Title: Protein content of human HLE-B3 lens epithelial cells (1 to 421 of 4631)

HLE-B3 is an immortalized human lens epithelial cell line, used here as a cell model of cataract. Whole-cell extracts were taken from control cultures and from cultures exposed to oxidative stress, which is thought to drive age-related lens opacity. Both conditions are pooled here to describe what the cells contain.

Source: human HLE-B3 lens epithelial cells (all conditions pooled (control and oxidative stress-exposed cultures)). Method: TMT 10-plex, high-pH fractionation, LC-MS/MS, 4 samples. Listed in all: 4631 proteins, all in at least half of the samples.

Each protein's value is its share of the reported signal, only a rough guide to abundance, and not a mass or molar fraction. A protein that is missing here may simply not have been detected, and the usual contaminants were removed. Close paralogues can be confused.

AHNAK [Q09666]  14000 ppm
MYH9 [P35579]  14000 ppm
ANXA2/ANXA2P2 [P07355]  10000 ppm
HSPA8 [P11142]  5600 ppm
EEF1A1/EEF1A1P5 [P68104]  5500 ppm
PKM [P14618]  5300 ppm
HSP90AB1 [P08238]  5200 ppm
MSN [P26038]  5000 ppm
ACTG1 [P63261]  4900 ppm
NCL [P19338]  4800 ppm
DYNC1H1 [Q14204]  4500 ppm
PLEC [Q15149]  4400 ppm
FLNA [P21333]  4300 ppm
PDIA3 [P30101]  4200 ppm
HSP90B1 [P14625]  4100 ppm
HSPA5 [P11021]  4100 ppm
ENO1 [P06733]  4000 ppm
TUBA1C [Q9BQE3]  3900 ppm
PRKDC [P78527]  3900 ppm
STIP1 [P31948]  3700 ppm
TLN1 [Q9Y490]  3500 ppm
SPTAN1 [Q13813]  3100 ppm
CALD1 [Q05682]  3100 ppm
HMGB1/HMGB1P1 [P09429]  3100 ppm
RRBP1 [Q9P2E9]  3000 ppm
FLNB [O75369]  3000 ppm
PPIB [P23284]  3000 ppm
LMNA [P02545]  2900 ppm
GAPDH [P04406]  2900 ppm
P4HB [P07237]  2800 ppm
PGK1 [P00558]  2800 ppm
VIM [P08670]  2700 ppm
MAP4 [P27816]  2600 ppm
SERPINH1 [P50454]  2600 ppm
CANX [P27824]  2600 ppm
ANXA1 [P04083]  2600 ppm
SPTBN1 [Q01082]  2500 ppm
ANXA6 [P08133]  2500 ppm
HSP90AA1 [P07900]  2500 ppm
CFL1 [P23528]  2500 ppm
HSPA1B/HSPA1A [P0DMV9]  2500 ppm
CLTC [Q00610]  2400 ppm
TPI1 [P60174]  2400 ppm
TPR [P12270]  2400 ppm
EEF2 [P13639]  2400 ppm
KTN1 [Q86UP2]  2300 ppm
ACLY [P53396]  2300 ppm
NUMA1 [Q14980]  2300 ppm
TKT [P29401]  2200 ppm
HSPA4 [P34932]  2200 ppm
XRCC6 [P12956]  2200 ppm
IQGAP1 [P46940]  2200 ppm
CKAP4 [Q07065]  2100 ppm
TUBB [P07437]  2100 ppm
ITGB1 [P05556]  2100 ppm
EIF4A1 [P60842]  2000 ppm
HSPD1 [P10809]  2000 ppm
LDHA [P00338]  2000 ppm
YWHAE [P62258]  2000 ppm
CALR [P27797]  2000 ppm
PPIA [P62937]  1900 ppm
H1-5 [P16401]  1900 ppm
HNRNPK [P61978]  1900 ppm
CCT5 [P48643]  1900 ppm
HSPA9 [P38646]  1800 ppm
NME2 [P22392]  1800 ppm
KIF5B [P33176]  1800 ppm
PARP1 [P09874]  1800 ppm
HYOU1 [Q9Y4L1]  1800 ppm
HNRNPD [Q14103]  1800 ppm
RPS3A [P61247]  1800 ppm
HNRNPU [Q00839]  1800 ppm
LDHB [P07195]  1800 ppm
EIF5A/EIF5AL1/EIF5A2 [P63241]  1800 ppm
PDIA4 [P13667]  1700 ppm
SERBP1 [Q8NC51]  1700 ppm
HNRNPA2B1 [P22626]  1700 ppm
YWHAZ [P63104]  1700 ppm
MYH10 [P35580]  1700 ppm
EIF5B [O60841]  1700 ppm
USP14 [P54578]  1700 ppm
HSPH1 [Q92598]  1600 ppm
RDX [P35241]  1600 ppm
SMC2 [O95347]  1600 ppm
CKAP5 [Q14008]  1600 ppm
HDGF [P51858]  1600 ppm
TOP2A [P11388]  1600 ppm
EPRS1 [P07814]  1600 ppm
KARS1 [Q15046]  1600 ppm
EIF3A [Q14152]  1600 ppm
SSB [P05455]  1600 ppm
ALDOA [P04075]  1500 ppm
MATR3 [P43243]  1500 ppm
RPL4 [P36578]  1500 ppm
PGAM1 [P18669]  1500 ppm
TAGLN [Q01995]  1500 ppm
MAP1B [P46821]  1500 ppm
GDI2 [P50395]  1500 ppm
GARS1 [P41250]  1500 ppm
PFKP [Q01813]  1500 ppm
DDX5 [P17844]  1400 ppm
FLNC [Q14315]  1400 ppm
FASN [P49327]  1400 ppm
FKBP4 [Q02790]  1400 ppm
AARS1 [P49588]  1400 ppm
VCP [P55072]  1400 ppm
ATP5F1A [P25705]  1400 ppm
SMC3 [Q9UQE7]  1400 ppm
GANAB [Q14697]  1400 ppm
XRCC5 [P13010]  1400 ppm
MKI67 [P46013]  1400 ppm
NPM1 [P06748]  1300 ppm
HMGB2 [P26583]  1300 ppm
RPL13 [P26373]  1300 ppm
PSIP1 [O75475]  1300 ppm
RPL10A [P62906]  1300 ppm
H1-4 [P10412]  1300 ppm
HNRNPM [P52272]  1300 ppm
RPL5 [P46777]  1300 ppm
NPEPPS [P55786]  1300 ppm
SYNCRIP [O60506]  1300 ppm
PRPF8 [Q6P2Q9]  1300 ppm
CCT4 [P50991]  1300 ppm
UGGT1 [Q9NYU2]  1300 ppm
MTHFD1 [P11586]  1200 ppm
RPL23A [P62750]  1200 ppm
EZR [P15311]  1200 ppm
KPNB1 [Q14974]  1200 ppm
HADHA [P40939]  1200 ppm
ANXA5 [P08758]  1200 ppm
PDCD6IP [Q8WUM4]  1200 ppm
RPL3 [P39023]  1200 ppm
CCT8 [P50990]  1200 ppm
RAN [P62826]  1200 ppm
TARS1 [P26639]  1200 ppm
GTF2I [P78347]  1200 ppm
COPA [P53621]  1200 ppm
TOP1 [P11387]  1200 ppm
HDLBP [Q00341]  1200 ppm
TRIM28 [Q13263]  1200 ppm
RPN1 [P04843]  1200 ppm
CTNNA1 [P35221]  1200 ppm
CCT3 [P49368]  1200 ppm
SMC4 [Q9NTJ3]  1200 ppm
ATP1A1 [P05023]  1200 ppm
PRDX1 [Q06830]  1100 ppm
SEPTIN7 [Q16181]  1100 ppm
VCL [P18206]  1100 ppm
CCT2 [P78371]  1100 ppm
GLG1 [Q92896]  1100 ppm
BCLAF1 [Q9NYF8]  1100 ppm
SERPINB6 [P35237]  1100 ppm
ACTN4 [O43707]  1100 ppm
KRT7 [P08729]  1100 ppm
NUP153 [P49790]  1100 ppm
RPL28 [P46779]  1100 ppm
CACYBP [Q9HB71]  1100 ppm
SNRNP200 [O75643]  1100 ppm
KLC1 [Q07866]  1100 ppm
IMMT [Q16891]  1100 ppm
RPL7 [P18124]  1100 ppm
WDR1 [O75083]  1100 ppm
RPS2 [P15880]  1100 ppm
CCT6A [P40227]  1100 ppm
P4HA2 [O15460]  1100 ppm
CAP1 [Q01518]  1100 ppm
LRPPRC [P42704]  1000 ppm
ANLN [Q9NQW6]  1000 ppm
CHD4 [Q14839]  1000 ppm
PSMD2 [Q13200]  1000 ppm
PSMC1 [P62191]  1000 ppm
THRAP3 [Q9Y2W1]  1000 ppm
PLOD2 [O00469]  1000 ppm
LARS1 [Q9P2J5]  1000 ppm
P4HA1 [P13674]  1000 ppm
YARS1 [P54577]  1000 ppm
RPL6 [Q02878]  1000 ppm
EIF4G1 [Q04637]  1000 ppm
DIAPH1 [O60610]  1000 ppm
ARCN1 [P48444]  1000 ppm
H2BC14/H2BC15/H2BC9/… [Q99879]  1000 ppm
RACK1 [P63244]  1000 ppm
UBA1 [P22314]  1000 ppm
SLC3A2 [P08195]  1000 ppm
WARS1 [P23381]  980 ppm
SFPQ [P23246]  980 ppm
LIMA1 [Q9UHB6]  980 ppm
SMCHD1 [A6NHR9]  980 ppm
NAA15 [Q9BXJ9]  970 ppm
SRRT [Q9BXP5]  970 ppm
ARPC2 [O15144]  970 ppm
PAICS [P22234]  970 ppm
CAND1 [Q86VP6]  950 ppm
DHX9 [Q08211]  940 ppm
UBA6 [A0AVT1]  940 ppm
SMC1A [Q14683]  940 ppm
CAVIN1 [Q6NZI2]  930 ppm
NQO1 [P15559]  930 ppm
PPP2R1A [P30153]  930 ppm
ABCE1 [P61221]  920 ppm
ACTR3 [P61158]  910 ppm
UPF1 [Q92900]  900 ppm
PABPC1/PABPC3 [P11940]  900 ppm
AP2B1 [P63010]  900 ppm
PRKCSH [P14314]  890 ppm
ARPC1B [O15143]  890 ppm
PA2G4 [Q9UQ80]  890 ppm
RECQL [P46063]  890 ppm
ACTN1 [P12814]  890 ppm
RPS3 [P23396]  890 ppm
YBX1 [P67809]  890 ppm
GCN1 [Q92616]  880 ppm
DDX46 [Q7L014]  880 ppm
SMARCA5 [O60264]  880 ppm
MDH1 [P40925]  880 ppm
PSMD3 [O43242]  880 ppm
HNRNPA3 [P51991]  880 ppm
LASP1 [Q14847]  870 ppm
EEF1G [P26641]  870 ppm
TPM3 [P06753]  870 ppm
ATP5F1B [P06576]  870 ppm
LMO7 [Q8WWI1]  860 ppm
EIF3C/EIF3CL [Q99613]  860 ppm
RPS19 [P39019]  860 ppm
TALDO1 [P37837]  860 ppm
TCP1 [P17987]  860 ppm
SND1 [Q7KZF4]  850 ppm
TOMM70 [O94826]  850 ppm
TCOF1 [Q13428]  850 ppm
COL1A1 [P02452]  840 ppm
BCAP31 [P51572]  840 ppm
DEK [P35659]  830 ppm
CDC37 [Q16543]  830 ppm
RPL35A [P18077]  830 ppm
ASPH [Q12797]  830 ppm
RANBP2 [P49792]  820 ppm
LONP1 [P36776]  820 ppm
MARS1 [P56192]  820 ppm
CNP [P09543]  820 ppm
H4C1 [P62805]  820 ppm
MYOF [Q9NZM1]  820 ppm
RPL7A [P62424]  810 ppm
FKBP3 [Q00688]  810 ppm
GPI [P06744]  810 ppm
PSMD1 [Q99460]  810 ppm
OLA1 [Q9NTK5]  800 ppm
RARS1 [P54136]  800 ppm
HNRNPC [P07910]  800 ppm
TPM1 [P09493]  800 ppm
IARS1 [P41252]  790 ppm
SRRM2 [Q9UQ35]  790 ppm
ATP2A2 [P16615]  790 ppm
PTBP1 [P26599]  790 ppm
TUFM [P49411]  780 ppm
RPL21 [P46778]  780 ppm
PSMC6 [P62333]  780 ppm
STMN1 [P16949]  780 ppm
CORO1C [Q9ULV4]  770 ppm
DDX3X [O00571]  770 ppm
LMNB1 [P20700]  770 ppm
HMGN2 [P05204]  770 ppm
LRRC59 [Q96AG4]  770 ppm
SMARCC2 [Q8TAQ2]  770 ppm
SF3B2 [Q13435]  770 ppm
MCM3 [P25205]  770 ppm
UGP2 [Q16851]  760 ppm
DDX21 [Q9NR30]  760 ppm
HNRNPA1/HNRNPA1L2 [P09651]  760 ppm
RPS6 [P62753]  760 ppm
YWHAQ [P27348]  760 ppm
TMPO [P42166]  760 ppm
COPB1 [P53618]  750 ppm
CDK1 [P06493]  750 ppm
SF3B1 [O75533]  750 ppm
EIF2S3/EIF2S3B [P41091]  750 ppm
EIF4B [P23588]  750 ppm
MAPK1 [P28482]  750 ppm
PRPF40A [O75400]  750 ppm
RPL8 [P62917]  750 ppm
CCT7 [Q99832]  740 ppm
ESYT1 [Q9BSJ8]  740 ppm
EPB41L3 [Q9Y2J2]  740 ppm
PDIA6 [Q15084]  740 ppm
STRAP [Q9Y3F4]  740 ppm
PRRC2C [Q9Y520]  740 ppm
COPG1 [Q9Y678]  730 ppm
CTNND1 [O60716]  730 ppm
RPL24 [P83731]  730 ppm
BZW1 [Q7L1Q6]  730 ppm
VDAC1 [P21796]  720 ppm
PDS5B [Q9NTI5]  720 ppm
SEPTIN9 [Q9UHD8]  720 ppm
CSPG4 [Q6UVK1]  720 ppm
CDC5L [Q99459]  710 ppm
PLS3 [P13797]  710 ppm
PRPF6 [O94906]  710 ppm
MYO1C [O00159]  710 ppm
HP1BP3 [Q5SSJ5]  710 ppm
CS [O75390]  710 ppm
SF3B3 [Q15393]  710 ppm
IPO5 [O00410]  700 ppm
DDX1 [Q92499]  700 ppm
ARHGDIA [P52565]  700 ppm
UGDH [O60701]  700 ppm
HADHB [P55084]  700 ppm
CDC42 [P60953]  700 ppm
MCM7 [P33993]  700 ppm
UBTF [P17480]  700 ppm
NUDC [Q9Y266]  690 ppm
ADAR [P55265]  690 ppm
MCM5 [P33992]  690 ppm
COPB2 [P35606]  690 ppm
RPS11 [P62280]  690 ppm
PSAT1 [Q9Y617]  690 ppm
DLD [P09622]  680 ppm
GOT2 [P00505]  680 ppm
SARNP [P82979]  680 ppm
SRP14 [P37108]  680 ppm
MCM6 [Q14566]  680 ppm
NANS [Q9NR45]  680 ppm
PITRM1 [Q5JRX3]  680 ppm
TUBA1B [P68363]  670 ppm
XPO1 [O14980]  670 ppm
SART1 [O43290]  670 ppm
RPS7 [P62081]  670 ppm
DDB1 [Q16531]  670 ppm
RPL17 [P18621]  660 ppm
TP53BP1 [Q12888]  660 ppm
IGF2R [P11717]  660 ppm
EIF3H [O15372]  660 ppm
USO1 [O60763]  660 ppm
ATP5PB [P24539]  660 ppm
CSE1L [P55060]  660 ppm
MPRIP [Q6WCQ1]  660 ppm
RAD50 [Q92878]  650 ppm
ICAM1 [P05362]  650 ppm
NNT [Q13423]  650 ppm
TCERG1 [O14776]  650 ppm
ALCAM [Q13740]  650 ppm
SF3A1 [Q15459]  650 ppm
PSME1 [Q06323]  650 ppm
ACAT1 [P24752]  640 ppm
ATIC [P31939]  640 ppm
DARS1 [P14868]  640 ppm
DNAJC7 [Q99615]  640 ppm
CNN2 [Q99439]  640 ppm
HNRNPDL [O14979]  640 ppm
PYGL [P06737]  640 ppm
COTL1 [Q14019]  630 ppm
HNRNPL [P14866]  630 ppm
OPA1 [O60313]  630 ppm
LAMC1 [P11047]  630 ppm
SUCLA2 [Q9P2R7]  630 ppm
CTTN [Q14247]  630 ppm
EWSR1 [Q01844]  630 ppm
PHGDH [O43175]  620 ppm
PDS5A [Q29RF7]  620 ppm
RSL1D1 [O76021]  620 ppm
RPL13A [P40429]  620 ppm
HNRNPAB [Q99729]  620 ppm
RUVBL2 [Q9Y230]  620 ppm
ATL3 [Q6DD88]  620 ppm
GPD2 [P43304]  620 ppm
PDAP1 [Q13442]  610 ppm
PHB2 [Q99623]  610 ppm
POLR2A [P24928]  610 ppm
ILF3 [Q12906]  610 ppm
RCC2 [Q9P258]  610 ppm
UBR4 [Q5T4S7]  610 ppm
NUP93 [Q8N1F7]  610 ppm
TFRC [P02786]  600 ppm
RFC1 [P35251]  600 ppm
U2SURP [O15042]  600 ppm
AP3B1 [O00203]  600 ppm
BSG [P35613]  600 ppm
MYL12A/MYL12B [P19105]  600 ppm
ACO2 [Q99798]  600 ppm
UQCRC2 [P22695]  600 ppm
EIF2S1 [P05198]  600 ppm
DNAJC3 [Q13217]  590 ppm
TPM4 [P67936]  590 ppm
ANP32B [Q92688]  590 ppm
CAPZB [P47756]  590 ppm
MARCKS [P29966]  590 ppm
DPYSL2 [Q16555]  590 ppm
SEC31A [O94979]  590 ppm
NONO [Q15233]  590 ppm
UBAP2L [Q14157]  590 ppm
PSMA1 [P25786]  590 ppm
DDX17 [Q92841]  590 ppm
UAP1 [Q16222]  590 ppm
AKAP12 [Q02952]  580 ppm
PRDX2 [P32119]  580 ppm
RPS13 [P62277]  580 ppm
NACA [E9PAV3]  580 ppm
ST13/ST13P5/ST13P4 [P50502]  580 ppm
RTF1 [Q92541]  580 ppm
UBA2 [Q9UBT2]  580 ppm
RAC1/RAC2 [P63000]  570 ppm
IGF2BP1 [Q9NZI8]  570 ppm
MCAM [P43121]  570 ppm
CCAR2 [Q8N163]  570 ppm
EIF3G [O75821]  570 ppm
CHCHD3 [Q9NX63]  570 ppm
DDX23 [Q9BUQ8]  570 ppm
MCM4 [P33991]  570 ppm
TCEA1 [P23193]  570 ppm
SUPT6H [Q7KZ85]  570 ppm
PRPF31 [Q8WWY3]  560 ppm
FSCN1 [Q16658]  560 ppm
TPP2 [P29144]  560 ppm
SCFD1 [Q8WVM8]  560 ppm
EHD1 [Q9H4M9]  560 ppm
TGM2 [P21980]  560 ppm
GLUD1/GLUD2 [P00367]  560 ppm
GART [P22102]  560 ppm
FUS [P35637]  550 ppm
CPNE3 [O75131]  550 ppm
CCAR1 [Q8IX12]  550 ppm
NOP2 [P46087]  540 ppm
PSPC1 [Q8WXF1]  540 ppm

The most abundant proteins are cytoskeletal and membrane-scaffolding proteins (AHNAK, non-muscle myosin-9, annexin A2, moesin, filamin, plectin), chaperones (HSC70, HSP90) and glycolytic enzymes, which fits a spread, actively growing epithelial culture. ER folding machinery such as BiP, endoplasmin, PDIA3 and calnexin is also prominent.